## NCU02349, UDP-glucose:glycoprotein glucosyltransferase, Neurospora crassa

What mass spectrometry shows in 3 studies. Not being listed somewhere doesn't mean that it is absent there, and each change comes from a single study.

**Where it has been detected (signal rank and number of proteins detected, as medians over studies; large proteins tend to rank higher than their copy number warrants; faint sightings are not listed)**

- mycelium: #640 of 3600 (1 study)
- cultured cells: #760 of 3200 (2 studies, 560 to 960)
- conidia: #1100 of 3600 (1 study)